Uncharacterized protein F09G8.7 (F09G8.7), Caenorhabditis elegans

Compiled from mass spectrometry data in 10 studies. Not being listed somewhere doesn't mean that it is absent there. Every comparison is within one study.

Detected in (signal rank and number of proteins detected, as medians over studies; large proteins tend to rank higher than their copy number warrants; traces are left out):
  whole body	#1900 of 5100 (5 studies, 1000 to 3300)
  L4 larva	#2500 of 6000 (1 study)
  whole animal	#3000 of 5500 (2 studies, 2800 to 3200)
  young adult	#3000 of 4900 (1 study)

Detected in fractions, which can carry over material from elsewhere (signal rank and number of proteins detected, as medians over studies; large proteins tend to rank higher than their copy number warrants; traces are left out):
  L4 larva, mitochondria	#980 of 5900 (1 study)

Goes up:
  added Hsp16.2 vs no added chaperone, in insoluble fraction of lysate from non-synchronized hsp-17 deletion Caenorhabditis elegans heated at 37 °C: 1.9-fold (n=4)
  added Sip1 vs no added chaperone, in insoluble fraction of lysate from non-synchronized hsp-17 deletion Caenorhabditis elegans heated at 37 °C: 1.8-fold (n=4)
  day 15 vs day 1 of adulthood, wild type, in whole adult C. elegans worms: 2.3-fold (n=4)
  adult day 12 vs adult day 2, both control RNAi, in whole adult Caenorhabditis elegans worms fed E. coli HT115: 1.8-fold (n=5)